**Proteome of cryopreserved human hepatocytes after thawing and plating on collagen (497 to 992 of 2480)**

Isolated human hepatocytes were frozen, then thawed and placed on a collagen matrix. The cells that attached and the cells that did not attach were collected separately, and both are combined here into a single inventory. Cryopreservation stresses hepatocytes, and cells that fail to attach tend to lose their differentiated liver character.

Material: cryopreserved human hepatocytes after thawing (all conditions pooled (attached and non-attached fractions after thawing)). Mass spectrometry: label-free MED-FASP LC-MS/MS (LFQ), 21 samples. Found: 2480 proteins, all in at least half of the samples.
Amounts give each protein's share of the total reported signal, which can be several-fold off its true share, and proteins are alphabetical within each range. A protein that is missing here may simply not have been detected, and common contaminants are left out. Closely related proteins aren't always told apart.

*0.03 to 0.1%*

| gene name | accession |
| --- | --- |
| AKR7A2 | O43488 |
| CYCS | P99999 |
| GAA | P10253 |
| HSD17B2 | P37059 |
| IARS2 | Q9NSE4 |
| RPL11 | P62913 |
| TMED10 | P49755 |
| TMEM205 | Q6UW68 |

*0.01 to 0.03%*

| gene | accession |
| --- | --- |
| A1CF | Q9NQ94 |
| AADAT | Q8N5Z0 |
| AARS1 | P49588 |
| ABCA6 | Q8N139 |
| ABCB11 | O95342 |
| ABCC6 | O95255 |
| ABHD10 | Q9NUJ1 |
| ACACB | O00763 |
| ACBD5 | Q5T8D3 |
| ACSF2 | Q96CM8 |
| ACSF3 | Q4G176 |
| ACTR2 | P61160 |
| ACTR3 | P61158 |
| ADHFE1 | Q8IWW8 |
| ADK | P55263 |
| AFG3L2 | Q9Y4W6 |
| AGXT2 | Q9BYV1 |
| AKR1C2 | P52895 |
| AKR1C3 | P42330 |
| ALDH18A1 | P54886 |
| ALDOA | P04075 |
| ALDOC | P09972 |
| ALG6 | Q9Y672 |
| AMACR | Q9UHK6 |
| AMDHD1 | Q96NU7 |
| AMT | P48728 |
| ANXA2/ANXA2P2 | P07355 |
| ANXA7 | P20073 |
| AP2A1 | O95782 |
| AP2A2 | O94973 |
| AP2B1 | P63010 |
| APEH | P13798 |
| APEX1 | P27695 |
| APOA1 | P02647 |
| APOC3 | P02656 |
| APOD | P05090 |
| APOL2 | Q9BQE5 |
| APRT | P07741 |
| ARCN1 | P48444 |
| ARF3/ARF1 | P61204 |
| ARHGDIA | P52565 |
| ARPC2 | O15144 |
| ARSL | P51690 |
| ASGR1 | P07306 |
| ASPH | Q12797 |
| ATAD3A/ATAD3B | Q9NVI7 |
| ATIC | P31939 |
| ATP1B1 | P05026 |
| ATP5ME | P56385 |
| ATP5MF | P56134 |
| ATP5MK | Q96IX5 |
| ATP5PF | P18859 |
| BBOX1 | O75936 |
| BCAP31 | P51572 |
| BCKDHB | P21953 |
| BCKDK | O14874 |
| BDH2 | Q9BUT1 |
| C1QBP | Q07021 |
| C8orf82 | Q6P1X6 |
| C9 | P02748 |
| CALD1 | Q05682 |
| CAND1 | Q86VP6 |
| CAP1 | Q01518 |
| CAPN1 | P07384 |
| CAPZB | P47756 |
| CARHSP1 | Q9Y2V2 |
| CBR4 | Q8N4T8 |
| CCDC47 | Q96A33 |
| CCT2 | P78371 |
| CCT3 | P49368 |
| CCT4 | P50991 |
| CCT5 | P48643 |
| CCT6A | P40227 |
| CCT7 | Q99832 |
| CCT8 | P50990 |
| CERS2 | Q96G23 |
| CFL1 | P23528 |
| CFL2 | Q9Y281 |
| CHCHD3 | Q9NX63 |
| CHDH | Q8NE62 |
| CISD1 | Q9NZ45 |
| CISD2 | Q8N5K1 |
| CKAP4 | Q07065 |
| CMPK1 | P30085 |
| COL6A3 | P12111 |
| COMT | P21964 |
| COPA | P53621 |
| COPB1 | P53618 |
| COPB2 | P35606 |
| COPG1 | Q9Y678 |
| CPNE3 | O75131 |
| CPOX | P36551 |
| CPPED1 | Q9BRF8 |
| CSTB | P04080 |
| CTBP1/CTBP2 | Q13363 |
| CTNND1 | O60716 |
| CTSZ | Q9UBR2 |
| CYB5R1 | Q9UHQ9 |
| CYC1 | P08574 |
| CYP4F11 | Q9HBI6 |
| DAO | P14920 |
| DARS1 | P14868 |
| DDB1 | Q16531 |
| DDRGK1 | Q96HY6 |
| DDX17 | Q92841 |
| DDX39B/DDX39A | Q13838 |
| DHCR24 | Q15392 |
| DHCR7 | Q9UBM7 |
| DHRS7 | Q9Y394 |
| DHX9 | Q08211 |
| DLAT | P10515 |
| DNPEP | Q9ULA0 |
| DPP7 | Q9UHL4 |
| DYNC1H1 | Q14204 |
| ECHDC1 | Q9NTX5 |
| EEF1B2 | P24534 |
| EEF1D | P29692 |
| EIF3A | Q14152 |
| EIF3F | O00303 |
| EIF4G1 | Q04637 |
| EIF5A/EIF5AL1 | P63241 |
| EIF6 | P56537 |
| EML4 | Q9HC35 |
| ENO3 | P13929 |
| EPRS1 | P07814 |
| EPS15 | P42566 |
| ERAP1 | Q9NZ08 |
| ERG28 | Q9UKR5 |
| ERGIC1 | Q969X5 |
| ERLIN1 | O75477 |
| ERO1A | Q96HE7 |
| ERP44 | Q9BS26 |
| ESYT1 | Q9BSJ8 |
| ETHE1 | O95571 |
| FAHD1 | Q6P587 |
| FAM162A | Q96A26 |
| FDPS | P14324 |
| FDXR | P22570 |
| FECH | P22830 |
| FGA | P02671 |
| FGB | P02675 |
| FGG | P02679 |
| FIS1 | Q9Y3D6 |
| FKBP2 | P26885 |
| FKBP3 | Q00688 |
| FN1 | P02751 |
| GALE | Q14376 |
| GALM | Q96C23 |
| GC | P02774 |
| GCLC | P48506 |
| GCN1 | Q92616 |
| GDA | Q9Y2T3 |
| GFPT1 | Q06210 |
| GGCX | P38435 |
| GGH | Q92820 |
| GLO1 | Q04760 |
| GLOD4 | Q9HC38 |
| GLRX | P35754 |
| GLS2 | Q9UI32 |
| GLUL | P15104 |
| GLYCTK | Q8IVS8 |
| GNAI2 | P04899 |
| GNB1 | P62873 |
| GPX1 | P07203 |
| GRPEL1 | Q9HAV7 |
| GSR | P00390 |
| GSTT1 | P30711 |
| GUSB | P08236 |
| H3BN98 | H3BN98 |
| HACD3 | Q9P035 |
| HAO2 | Q9NYQ3 |
| HBB | P68871 |
| HDGF | P51858 |
| HDHD5 | Q9BXW7 |
| HEBP1 | Q9NRV9 |
| HMGB1 | P09429 |
| HMGCS1 | Q01581 |
| HNMT | P50135 |
| HNRNPA1/HNRNPA1L2 | P09651 |
| HNRNPA3 | P51991 |
| HNRNPC | P07910 |
| HNRNPD | Q14103 |
| HNRNPF | P52597 |
| HNRNPH1 | P31943 |
| HNRNPL | P14866 |
| HP1BP3 | Q5SSJ5 |
| HSD17B12 | Q53GQ0 |
| IBA57 | Q5T440 |
| ILF2 | Q12905 |
| ILF3 | Q12906 |
| ILVBL | A1L0T0 |
| ISOC2 | Q96AB3 |
| ITGA1 | P56199 |
| ITGB1 | P05556 |
| ITPR2 | Q14571 |
| JUP | F5GWP8 |
| KHSRP | Q92945 |
| KIF13B | Q9NQT8 |
| KPNB1 | Q14974 |
| KTN1 | Q86UP2 |
| LACTB | P83111 |
| LACTB2 | Q53H82 |
| LASP1 | Q14847 |
| LGALS1 | P09382 |
| LGALS4 | P56470 |
| LMNB1 | P20700 |
| LPCAT3 | Q6P1A2 |
| LRP1 | Q07954 |
| LRRC47 | Q8N1G4 |
| LRRC59 | Q96AG4 |
| LTA4H | P09960 |
| MACROH2A1 | O75367 |
| MAT2B | Q9NZL9 |
| MBL2 | P11226 |
| MIA3 | Q5JRA6 |
| MIF | P14174 |
| MLEC | Q14165 |
| MLYCD | O95822 |
| MPC1 | Q9Y5U8 |
| MPC2 | O95563 |
| MSN | P26038 |
| MT-ATP6 | P00846 |
| MTDH | Q86UE4 |
| MTHFS | P49914 |
| MYDGF | Q969H8 |
| MYH10 | P35580 |
| MYH14 | Q7Z406 |
| MYL12B/MYL12A/MYL9 | O14950 |
| MYL6 | P60660 |
| NAMPT | P43490 |
| NAPA | P54920 |
| NAT8 | Q9UHE5 |
| NCLN | Q969V3 |
| NDRG2 | Q9UN36 |
| NDUFA10 | O95299 |
| NDUFA12 | Q9UI09 |
| NDUFA13 | Q9P0J0 |
| NDUFA2 | O43678 |
| NDUFA4 | O00483 |
| NDUFA8 | P51970 |
| NDUFAB1 | O14561 |
| NDUFB10 | O96000 |
| NDUFB4 | O95168 |
| NDUFB9 | Q9Y6M9 |
| NDUFS2 | O75306 |
| NDUFS3 | O75489 |
| NDUFS7 | O75251 |
| NDUFV1 | P49821 |
| NDUFV2 | P19404 |
| NHERF1 | O14745 |
| NHERF2 | Q15599 |
| NIT1 | Q86X76 |
| NONO | Q15233 |
| NQO2 | P16083 |
| NSDHL | Q15738 |
| NUCB1 | Q02818 |
| OCIAD1 | D6RBN5 |
| OCIAD2 | Q56VL3 |
| OGDH | Q02218 |
| OGDHL | Q9ULD0 |
| OPA1 | O60313 |
| OPLAH | O14841 |
| ORM1 | P02763 |
| PA2G4 | Q9UQ80 |
| PAICS | P22234 |
| PALM3 | A6NDB9 |
| PCBD1 | P61457 |
| PCBP2 | Q15366 |
| PCK1 | P35558 |
| PCYT2 | Q99447 |
| PDCD6IP | Q8WUM4 |
| PDHA1 | P08559 |
| PDHB | P11177 |
| PDLIM5 | Q96HC4 |
| PDZK1/PDZK1P1 | Q5T2W1 |
| PGAM5 | Q96HS1 |
| PGD | P52209 |
| PGLS | O95336 |
| PGRMC2 | O15173 |
| PHKA2 | P46019 |
| PHKB | Q93100 |
| PHYH | O14832 |
| PICALM | Q13492 |
| PKP2 | Q99959 |
| PMPCB | O75439 |
| PNP | P00491 |
| PNPO | Q9NVS9 |
| PON1 | P27169 |
| PON2 | Q15165 |
| PPA1 | Q15181 |
| PPIF | P30405 |
| PPL | O60437 |
| PPP2R1A | P30153 |
| PRKAG1 | P54619 |
| PRODH2 | Q9UF12 |
| PRXL2A | Q9BRX8 |
| PSMA1 | P25786 |
| PSMA2 | P25787 |
| PSMA3 | P25788 |
| PSMA4 | P25789 |
| PSMA5 | P28066 |
| PSMA6 | P60900 |
| PSMB1 | P20618 |
| PSMB2 | P49721 |
| PSMB4 | P28070 |
| PSMB5 | P28074 |
| PSMC2 | P35998 |
| PSMC5 | P62195 |
| PSMC6 | P62333 |
| PSMD1 | Q99460 |
| PSMD11 | O00231 |
| PSMD2 | Q13200 |
| PSMD3 | O43242 |
| PTBP1 | P26599 |
| PYGB | P11216 |
| QARS1 | P47897 |
| RAB11B/RAB11A | Q15907 |
| RAB2A | P61019 |
| RAB5C | P51148 |
| RAB6A/RAB6B | P20340 |
| RAB7A | P51149 |
| RAC1/RAC3 | P63000 |
| RAD23B | P54727 |
| RAN | P62826 |
| RANBP2 | P49792 |
| RAP1A | P62834 |
| RARS1 | P54136 |
| RBMX | P38159 |
| RBP4 | P02753 |
| RBP5 | P82980 |
| RCN1 | Q15293 |
| RDH11 | Q8TC12 |
| REEP5 | Q00765 |
| RETSAT | Q6NUM9 |
| RGN | Q15493 |
| RMDN2 | Q96LZ7 |
| RMDN3 | Q96TC7 |
| RNH1 | P13489 |
| RNPEP | Q9H4A4 |
| RPL10/RPL10L | P27635 |
| RPL12 | P30050 |
| RPL14 | P50914 |
| RPL17 | P18621 |
| RPL18A | Q02543 |
| RPL21 | P46778 |
| RPL22 | P35268 |
| RPL23 | P62829 |
| RPL24 | P83731 |
| RPL26 | P61254 |
| RPL27 | P61353 |
| RPL27A | P46776 |
| RPL28 | P46779 |
| RPL29 | P47914 |
| RPL30 | P62888 |
| RPL31 | P62899 |
| RPL32 | P62910 |
| RPL35 | P42766 |
| RPL35A | P18077 |
| RPL36 | Q9Y3U8 |
| RPL9 | P32969 |
| RPLP1 | P05386 |
| RPS10/RPS10P5 | P46783 |
| RPS12 | P25398 |
| RPS17 | P08708 |
| RPS21 | P63220 |
| RPS23 | P62266 |
| RPS28 | P62857 |
| RPS7 | P62081 |
| RTCB | Q9Y3I0 |
| RTN3 | O95197 |
| SACM1L | Q9NTJ5 |
| SAMM50 | Q9Y512 |
| SAR1A | Q9NR31 |
| SCARB2 | Q14108 |
| SDHC | Q99643 |
| SEC22B | O75396 |
| SEC23A | Q15436 |
| SEC61A1 | P61619 |
| SEC61B | P60468 |
| SEC61G | P60059 |
| SERPINC1 | P01008 |
| SERPING1 | P05155 |
| SFPQ | P23246 |
| SFXN5 | Q8TD22 |
| SIGMAR1 | Q99720 |
| SLC25A18 | Q9H1K4 |
| SLC25A22 | Q9H936 |
| SLC25A4 | P12235 |
| SLC33A1 | O00400 |
| SLC37A4 | O43826 |
| SLCO1B1 | Q9Y6L6 |
| SLCO1B3/SLCO1B3-SLCO1B7 | Q9NPD5 |
| SNTB1 | Q13884 |
| SORBS2 | O94875 |
| SRPRB | Q9Y5M8 |
| SSBP1 | Q04837 |
| SSR1 | P43307 |
| SSR4 | P51571 |
| ST13/ST13P5/ST13P4 | P50502 |
| STBD1 | O95210 |
| STEAP3 | Q658P3 |
| STIM1 | Q13586 |
| STIP1 | P31948 |
| STOML2 | Q9UJZ1 |
| SUCLA2 | Q9P2R7 |
| SURF4 | O15260 |
| SYNCRIP | O60506 |
| TARS1 | P26639 |
| TBL2 | Q9Y4P3 |
| TCP1 | P17987 |
| TECR | Q9NZ01 |
| TFR2 | Q9UP52 |
| THEM6 | Q8WUY1 |
| THNSL1 | Q8IYQ7 |
| TIMM13 | Q9Y5L4 |
| TMED2 | Q15363 |
| TMED5 | Q9Y3A6 |
| TMED9 | Q9BVK6 |
| TOMM70 | O94826 |
| TPP2 | P29144 |
| TTC36 | A6NLP5 |
| TTC38 | Q5R3I4 |
| TUBB4B | P68371 |
| TXNRD2 | Q9NNW7 |
| TYMP | P19971 |
| UBE2N/UBE2NL | P61088 |
| UBE2V1 | Q13404 |
| UFL1 | O94874 |
| UFM1 | P61960 |
| UGT1A1 | P22309 |
| UGT1A9/UGT1A8/UGT1A7 | O60656 |
| UQCRB | P14927 |
| USO1 | O60763 |
| VAPB | O95292 |
| VARS1 | P26640 |
| VAT1 | Q99536 |
| VCL | P18206 |
| VDAC3 | Q9Y277 |
| VPS35 | Q96QK1 |
| VWA8 | A3KMH1 |
| WDR1 | O75083 |
| XDH | P47989 |
| XRCC5 | P13010 |
| XRCC6 | P12956 |
| YBX1 | P67809 |
| YWHAB | P31946 |
| YWHAZ | P63104 |

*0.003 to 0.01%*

| gene | protein id |
| --- | --- |
| A2M | P01023 |
| ACOT9 | Q9Y305 |
| ANP32A | P39687 |
| APOB | P04114 |
| ARPC4 | P59998 |
| CGN | Q9P2M7 |
| CLU | P10909 |
| CMAS | Q8NFW8 |
| COA3 | Q9Y2R0 |
| COQ8A | Q8NI60 |
| CYP2B6 | P20813 |
| DIABLO | Q9NR28 |
| EIF2S3/EIF2S3B | P41091 |
| GALT | P07902 |
| GLB1 | P16278 |
| GNPNAT1 | Q96EK6 |
| HACL1 | Q9UJ83 |
| HEXB | P07686 |
| HNRNPR | O43390 |
| HPGD | P15428 |
| IARS1 | P41252 |
| KHDRBS1 | Q07666 |
| KYNU | Q16719 |
| LETM1 | O95202 |
| MIA2 | Q96PC5 |
| NDUFA5 | Q16718 |
| PDLIM1 | O00151 |
| PRPS1 | P60891 |
| PSMB3 | P49720 |
| PSMC3 | P17980 |
| PSMD13 | Q9UNM6 |
| RAB18 | Q9NP72 |
| RPS26/RPS26P11 | P62854 |
| SEC63 | Q9UGP8 |
| SHPK | Q9UHJ6 |
| SRSF7 | Q16629 |
| SYNJ2BP | P57105 |
| TMED7/TICAM2 | Q9Y3B3 |
| TMEM97 | Q5BJF2 |
| USP5 | P45974 |
| VAPA | Q9P0L0 |